## HNRNPL (Heterogeneous nuclear ribonucleoprotein L), Chlorocebus sabaeus

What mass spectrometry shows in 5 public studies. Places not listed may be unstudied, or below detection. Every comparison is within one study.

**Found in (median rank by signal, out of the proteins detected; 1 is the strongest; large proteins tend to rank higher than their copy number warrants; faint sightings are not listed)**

- COS-7 cells; rank 340 of 7900 (1 study)
- Vero E6 cells (Chlorocebus sabaeus with Severe acute respiratory syndrome coronavirus 2); rank 310 of 4300 (4 studies, 110 to 790)
- Vero E6 cells; rank 680 of 5100 (2 studies, 160 to 1200)